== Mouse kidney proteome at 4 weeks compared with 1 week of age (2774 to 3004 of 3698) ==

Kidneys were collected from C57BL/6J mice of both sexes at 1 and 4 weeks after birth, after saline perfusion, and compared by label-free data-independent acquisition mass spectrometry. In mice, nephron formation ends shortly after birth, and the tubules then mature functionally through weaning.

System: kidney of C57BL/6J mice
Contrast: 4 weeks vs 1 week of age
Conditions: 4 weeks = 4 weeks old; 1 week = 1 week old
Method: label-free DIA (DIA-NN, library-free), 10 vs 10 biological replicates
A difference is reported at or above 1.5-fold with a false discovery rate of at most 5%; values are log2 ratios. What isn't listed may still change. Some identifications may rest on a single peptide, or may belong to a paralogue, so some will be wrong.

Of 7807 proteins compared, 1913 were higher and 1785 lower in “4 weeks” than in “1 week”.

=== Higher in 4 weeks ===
symbol	accession	protein_name	log2_fold_change
Pi4ka	E9Q3L2	Phosphatidylinositol 4-kinase alpha	+0.9
Aqp11	Q8BHH1	Aquaporin-11	+0.9
Gpam	Q61586	Glycerol-3-phosphate acyltransferase 1, mitochondrial	+0.9
Tff1	Q08423	Trefoil factor 1	+0.9
Tnxb	A0A5F8MPH8	Tenascin XB	+0.9
Iars2	Q8BIJ6	Isoleucine--tRNA ligase, mitochondrial	+0.9
Pstpip2	Q99M15	Proline-serine-threonine phosphatase-interacting protein 2	+0.9
Apool	Q78IK4	MICOS complex subunit Mic27	+0.9
Rab17	P35292	Ras-related protein Rab-17	+0.9
Dnajc19	Q9CQV7	Mitochondrial import inner membrane translocase subunit TIM14	+0.9
Trabd	Q99JY4	TraB domain-containing protein	+0.9
Lyst	P97412	Lysosomal-trafficking regulator	+0.9
Dnajc6	Q80TZ3	Auxilin	+0.9
Syngr1	O55100	Synaptogyrin-1	+0.9
Mtm1	Q9Z2C5	Myotubularin	+0.9
Sqle	P52019	Squalene monooxygenase	+0.9
Mtg1	Q8R2R6	Mitochondrial ribosome-associated GTPase 1	+0.9
Retreg1	Q8VE91	Reticulophagy regulator 1	+0.9
Pals2	Q9JLB0	Protein PALS2	+0.9
Mettl15	Q9DCL4	12S rRNA N(4)-cytidine methyltransferase METTL15	+0.8
Cds1	P98191	Phosphatidate cytidylyltransferase 1	+0.8
Zkscan3	Q91VW9	Zinc finger protein with KRAB and SCAN domains 3	+0.8
Nit2	Q9JHW2	Omega-amidase NIT2	+0.8
Smc2	Q8CG48	Structural maintenance of chromosomes protein 2	+0.8
Bspry	Q80YW5	B box and SPRY domain-containing protein	+0.8
Trmt10c	Q3UFY8	tRNA methyltransferase 10 homolog C	+0.8
Ccdc90b	Q8C3X2	Coiled-coil domain-containing protein 90B, mitochondrial	+0.8
Mrpl16	Q99N93	Large ribosomal subunit protein uL16m	+0.8
Tpi1	P17751	Triosephosphate isomerase	+0.8
Slc1a4	O35874	Neutral amino acid transporter A	+0.8
Mrps6	P58064	Small ribosomal subunit protein bS6m	+0.8
Tpsb2	P21845	Tryptase beta-2	+0.8
Hsd3b5	Q61694	NADPH-dependent 3-keto-steroid reductase Hsd3b5	+0.8
Slc25a20	Q9Z2Z6	Mitochondrial carnitine/acylcarnitine carrier protein	+0.8
Sox13	Q04891	Transcription factor SOX-13	+0.8
Atg9a	Q68FE2	Autophagy-related protein 9A	+0.8
Amt	Q8CFA2	Aminomethyltransferase, mitochondrial	+0.8
Stat5a	P42230	Signal transducer and activator of transcription 5A	+0.8
Rmdn2	Q8BSE0	Regulator of microtubule dynamics protein 2	+0.8
Ifi204	P0DOV2	Interferon-activable protein 204	+0.8
Chchd7	Q8K2Q5	Coiled-coil-helix-coiled-coil-helix domain-containing protein 7	+0.8
Pdk3	Q922H2	[Pyruvate dehydrogenase (acetyl-transferring)] kinase isozyme 3, mitochondrial	+0.8
Tmem102	Q3UPR7	Transmembrane protein 102	+0.8
Nme6	O88425	Nucleoside diphosphate kinase 6	+0.8
Fermt1	P59113	Fermitin family homolog 1	+0.8
Map3k5	O35099	Mitogen-activated protein kinase kinase kinase 5	+0.8
Arl6ip1	Q9JKW0	ADP-ribosylation factor-like protein 6-interacting protein 1	+0.8
Fam210a	Q8BGY7	Protein FAM210A	+0.8
Kif22	Q3V300	Kinesin-like protein KIF22	+0.8
Phkb	Q7TSH2	Phosphorylase b kinase regulatory subunit beta	+0.8
Mtfr1	Q99MB2	Mitochondrial fission regulator 1	+0.8
Tars2	Q3UQ84	Threonine--tRNA ligase, mitochondrial	+0.8
Uba7	Q9DBK7	Ubiquitin-like modifier-activating enzyme 7	+0.8
Maip1	Q8BHE8	m-AAA protease-interacting protein 1, mitochondrial	+0.8
Phb2	O35129	Prohibitin-2	+0.8
Tut4	B2RX14	Terminal uridylyltransferase 4	+0.8
Cttnbp2	B9EJA2	Cortactin-binding protein 2	+0.8
Selenop	P70274	Selenoprotein P	+0.8
Tpmt	O55060	Thiopurine S-methyltransferase	+0.8
Sod3	O09164	Extracellular superoxide dismutase [Cu-Zn]	+0.8
Pex1	Q5BL07	Peroxisomal ATPase PEX1	+0.8
Alg14	Q9D081	UDP-N-acetylglucosamine transferase subunit ALG14	+0.8
Mrpl21	Q9D1N9	Large ribosomal subunit protein bL21m	+0.8
Mapre2	Q8R001	Microtubule-associated protein RP/EB family member 2	+0.8
C2cd2	E9Q3C1	C2 domain-containing protein 2	+0.8
Slc12a7	Q9WVL3	Solute carrier family 12 member 7	+0.8
Slc9a1	Q61165	Sodium/hydrogen exchanger 1	+0.8
Sema4d	O09126	Semaphorin-4D	+0.8
Daglb	Q91WC9	Diacylglycerol lipase-beta	+0.8
Exoc3l2	D3YUP5	Exocyst complex component 3-like 2	+0.8
Miga2	Q8BK03	Mitoguardin 2	+0.8
Arhgap39	P59281	Rho GTPase-activating protein 39	+0.8
Dmxl2	Q8BPN8	DmX-like protein 2	+0.8
Pex6	Q99LC9	Peroxisomal ATPase PEX6	+0.8
Abcc1	O35379	Multidrug resistance-associated protein 1	+0.8
Mrpl54	Q9CPW3	Large ribosomal subunit protein mL54	+0.8
Lrpprc	Q6PB66	Leucine-rich PPR motif-containing protein, mitochondrial	+0.8
Mix23	Q8R3Q6	Protein MIX23	+0.8
Gtpbp8	Q9CY28	GTP-binding protein 8	+0.8
Macrod1	Q922B1	ADP-ribose glycohydrolase MACROD1	+0.8
Wnk3	Q80XP9	Serine/threonine-protein kinase WNK3	+0.8
Slc30a9	Q5IRJ6	Proton-coupled zinc antiporter SLC30A9, mitochondrial	+0.8
Pdpr	Q7TSQ8	Pyruvate dehydrogenase phosphatase regulatory subunit, mitochondrial	+0.8
H2-Oa	Q9QWV1	H2-O alpha	+0.8
Cisd2	Q9CQB5	CDGSH iron-sulfur domain-containing protein 2	+0.8
Ptpn3	A2ALK8	Tyrosine-protein phosphatase non-receptor type 3	+0.8
Vdac3	Q60931	Non-selective voltage-gated ion channel VDAC3	+0.8
Cd9	P40240	CD9 antigen	+0.8
Slc8a1	P70414	Sodium/calcium exchanger 1	+0.8
Tmem11	Q8BK08	Transmembrane protein 11, mitochondrial	+0.8
Cgnl1	Q6AW69	Cingulin-like protein 1	+0.8
Snta1	Q61234	Alpha-1-syntrophin	+0.8
Helb	Q6NVF4	DNA helicase B	+0.8
Ahcyl1	Q80SW1	S-adenosylhomocysteine hydrolase-like protein 1	+0.8
Rars2	Q3U186	Probable arginine--tRNA ligase, mitochondrial	+0.8
Efr3a	Q8BG67	Protein EFR3 homolog A	+0.8
Mrps22	Q9CXW2	Small ribosomal subunit protein mS22	+0.8
Comt	O88587	Catechol O-methyltransferase	+0.8
Xpnpep3	B7ZMP1	Xaa-Pro aminopeptidase 3	+0.8
Glud1	P26443	Glutamate dehydrogenase 1, mitochondrial	+0.8
Tmem97	Q8VD00	Sigma intracellular receptor 2	+0.8
Tbrg4	Q91YM4	FAST kinase domain-containing protein 4	+0.8
Gng12	Q9DAS9	Guanine nucleotide-binding protein G(I)/G(S)/G(O) subunit gamma-12	+0.8
Lrg1	Q91XL1	Leucine-rich HEV glycoprotein	+0.8
Mrpl12	Q9DB15	Large ribosomal subunit protein bL12m	+0.8
Stxbp3	Q60770	Syntaxin-binding protein 3	+0.8
Mcrip2	Q9CQB2	MAPK regulated corepressor interacting protein 2	+0.8
Krt5	Q922U2	Keratin, type II cytoskeletal 5	+0.8
Cox6a2	P43023	Cytochrome c oxidase subunit 6A2, mitochondrial	+0.8
Hras	Q61411	GTPase HRas	+0.8
Bola1	Q9D8S9	BolA-like protein 1	+0.8
Cd59a	O55186	CD59A glycoprotein	+0.8
Pars2	Q8CFI5	Probable proline--tRNA ligase, mitochondrial	+0.8
Il12b	P43432	Interleukin-12 subunit beta	+0.8
Uap1	Q91YN5	UDP-N-acetylhexosamine pyrophosphorylase	+0.8
Apmap	Q9D7N9	Adipocyte plasma membrane-associated protein	+0.8

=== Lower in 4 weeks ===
symbol	accession	name	log2_fold_change
Sh3bp5l	Q99LH9	SH3 domain-binding protein 5-like	-0.7
Nelfcd	Q922L6	Negative elongation factor D	-0.7
Ppp4r3a	Q6P2K6	Serine/threonine-protein phosphatase 4 regulatory subunit 3A	-0.7
Supt7l	Q9CZV5	STAGA complex 65 subunit gamma	-0.7
Thop1	Q8C1A5	Thimet oligopeptidase	-0.7
Irak4	Q8R4K2	Interleukin-1 receptor-associated kinase 4	-0.7
Tssc4	Q9JHE7	U5 small nuclear ribonucleoprotein TSSC4	-0.7
Rlim	Q9WTV7	E3 ubiquitin-protein ligase RLIM	-0.7
Gle1	Q8R322	mRNA export factor GLE1	-0.7
Scrn1	Q9CZC8	Secernin-1	-0.7
Api5	O35841	Apoptosis inhibitor 5	-0.7
Dbr1	Q923B1	Lariat debranching enzyme	-0.7
Snx30	Q8CE50	Sorting nexin-30	-0.7
Rae1	Q8C570	mRNA export factor	-0.7
Nol11	Q8BJW5	Nucleolar protein 11	-0.7
Gtf3c2	Q8BL74	General transcription factor 3C polypeptide 2	-0.7
Bri3bp	Q8BXV2	BRI3-binding protein	-0.7
Q8C3W1	Q8C3W1	Uncharacterized protein C1orf198 homolog	-0.7
Ctr9	Q62018	RNA polymerase-associated protein CTR9 homolog	-0.7
Nfkb2	Q9WTK5	Nuclear factor NF-kappa-B p100 subunit	-0.7
Nap1l1	P28656	Nucleosome assembly protein 1-like 1	-0.7
Lsm8	Q6ZWM4	U6 snRNA-associated Sm-like protein LSm8	-0.7
Tesl1	B1AXB9	Testin	-0.7
Mta2	Q9R190	Metastasis-associated protein MTA2	-0.7
Lamb2	Q61292	Laminin subunit beta-2	-0.7
Krt8	P11679	Keratin, type II cytoskeletal 8	-0.7
Plekha5	E9Q6H8	Pleckstrin homology domain-containing, family A member 5	-0.7
Paf1	Q8K2T8	RNA polymerase II-associated factor 1 homolog	-0.7
Acin1	Q9JIX8	Apoptotic chromatin condensation inducer in the nucleus	-0.7
Csrp1	P97315	Cysteine and glycine-rich protein 1	-0.7
Ppil3	Q9D6L8	Peptidyl-prolyl cis-trans isomerase-like 3	-0.7
Rnf170	Q8CBG9	E3 ubiquitin-protein ligase RNF170	-0.7
Ctbp1	O88712	C-terminal-binding protein 1	-0.7
Csnk2b	P67871	Casein kinase II subunit beta	-0.7
Arglu1	Q3UL36	Arginine and glutamate-rich protein 1	-0.7
Pzp	Q61838	Pregnancy zone protein	-0.7
Rprd1a	Q8VDS4	Regulation of nuclear pre-mRNA domain-containing protein 1A	-0.7
Ik	Q9Z1M8	Protein Red	-0.7
Idua	P48441	Alpha-L-iduronidase	-0.7
Zc3h4	Q6ZPZ3	Zinc finger CCCH domain-containing protein 4	-0.7
Lsm14a	Q8K2F8	Protein LSM14 homolog A	-0.7
Pold3	Q9EQ28	DNA polymerase delta subunit 3	-0.7
Znf598	Q80YR4	E3 ubiquitin-protein ligase ZNF598	-0.7
Zc3h14	Q8BJ05	Zinc finger CCCH domain-containing protein 14	-0.7
Shprh	Q7TPQ3	E3 ubiquitin-protein ligase SHPRH	-0.7
Gtse1	Q8R080	G2 and S phase-expressed protein 1	-0.7
Sp1	O89090	Transcription factor Sp1	-0.7
Vma22	Q8VE99	Vacuolar ATPase assembly protein VMA22	-0.7
Pcm1	Q9R0L6	Pericentriolar material 1 protein	-0.7
Septin2	P42208	Septin-2	-0.7
Elp4	Q9ER73	Elongator complex protein 4	-0.7
Stk3	Q9JI10	Serine/threonine-protein kinase 3	-0.7
Ppp2r5c	Q60996	Serine/threonine-protein phosphatase 2A 56 kDa regulatory subunit gamma isoform	-0.7
Snrpg	P62309	Small nuclear ribonucleoprotein G	-0.7
Prkdc	P97313	DNA-dependent protein kinase catalytic subunit	-0.7
H2ac21	Q64522	Histone H2A type 2-B	-0.7
Ncapg	E9PWG6	Non-SMC condensin I complex, subunit G	-0.7
Nup210	Q9QY81	Nuclear pore membrane glycoprotein 210	-0.7
Gpr107	Q8BUV8	Protein GPR107	-0.7
Mre11	Q61216	Double-strand break repair protein MRE11	-0.7
Q8C5K5	Q8C5K5	Uncharacterized protein CXorf38 homolog	-0.7
Rbm42	Q91V81	RNA-binding protein 42	-0.7
Cttn	Q60598	Src substrate cortactin	-0.7
Tra2a	Q6PFR5	Transformer-2 protein homolog alpha	-0.7
Vmp1	Q99KU0	Vacuole membrane protein 1	-0.7
Dcaf8	Q8N7N5	DDB1- and CUL4-associated factor 8	-0.7
Celsr2	Q9R0M0	Cadherin EGF LAG seven-pass G-type receptor 2	-0.7
Kank2	Q8BX02	KN motif and ankyrin repeat domain-containing protein 2	-0.7
Ncbp1	Q3UYV9	Nuclear cap-binding protein subunit 1	-0.7
Pfn2	Q9JJV2	Profilin-2	-0.7
Ddx42	Q810A7	ATP-dependent RNA helicase DDX42	-0.7
Polr1d	P97304	DNA-directed RNA polymerases I and III subunit RPAC2	-0.7
Snrpd1	P62315	Small nuclear ribonucleoprotein Sm D1	-0.7
Pcbp2	Q61990	Poly(rC)-binding protein 2	-0.7
Kpnb1	P70168	Importin subunit beta-1	-0.7
Npc1	O35604	NPC intracellular cholesterol transporter 1	-0.7
Ptpn12	P35831	Tyrosine-protein phosphatase non-receptor type 12	-0.7
Cdc73	Q8JZM7	Parafibromin	-0.7
Adat2	Q6P6J0	tRNA-specific adenosine deaminase 2	-0.7
Apoc4	Q61268	Apolipoprotein C-IV	-0.7
Wdr5	P61965	WD repeat-containing protein 5	-0.7
Syf2	Q9D198	Pre-mRNA-splicing factor SYF2	-0.7
Esrp1	Q3US41	Epithelial splicing regulatory protein 1	-0.7
Son	Q9QX47	Protein SON	-0.7
Cfi	Q61129	Complement factor I	-0.7
Prkci	Q62074	Protein kinase C iota type	-0.7
Cyrib	Q921M7	CYFIP-related Rac1 interactor B	-0.7
Usb1	Q91W78	U6 snRNA phosphodiesterase 1	-0.7
Pes1	Q9EQ61	Pescadillo homolog	-0.7
Txndc12	Q9CQU0	Thioredoxin domain-containing protein 12	-0.7
Ppp4c	P97470	Serine/threonine-protein phosphatase 4 catalytic subunit	-0.7
Irgq	Q8VIM9	Immunity-related GTPase family Q protein	-0.7
Atxn2l	Q7TQH0	Ataxin-2-like protein	-0.7
Pycr2	Q922Q4	Pyrroline-5-carboxylate reductase 2	-0.7
Trub1	Q8C0D0	Pseudouridylate synthase TRUB1	-0.7
Nbea	Q9EPN1	Neurobeachin	-0.7
Ythdf3	Q8BYK6	YTH domain-containing family protein 3	-0.7
Supt5h	O55201	Transcription elongation factor SPT5	-0.7
Morc3	F7BJB9	MORC family CW-type zinc finger protein 3	-0.7
Ubqln4	Q99NB8	Ubiquilin-4	-0.7
Septin7	O55131	Septin-7	-0.7
Gmps	Q3THK7	GMP synthase [glutamine-hydrolyzing]	-0.7
Top1	Q04750	DNA topoisomerase 1	-0.7
Polr1e	Q8K202	DNA-directed RNA polymerase I subunit RPA49	-0.7
Stom	P54116	Stomatin	-0.7
Apoh	Q01339	Beta-2-glycoprotein 1	-0.7
Jcad	Q5DTX6	Junctional cadherin 5-associated protein	-0.7
Gtf2b	P62915	Transcription initiation factor IIB	-0.7
Gnb4	P29387	Guanine nucleotide-binding protein subunit beta-4	-0.7
Sumo1	P63166	Small ubiquitin-related modifier 1	-0.7
Sirt1	Q923E4	NAD-dependent protein deacetylase sirtuin-1	-0.7
Znf207	Q9JMD0	BUB3-interacting and GLEBS motif-containing protein ZNF207	-0.7
Ncoa1	P70365	Nuclear receptor coactivator 1	-0.7
Wdr3	Q8BHB4	WD repeat-containing protein 3	-0.7
Hp	Q61646	Haptoglobin	-0.7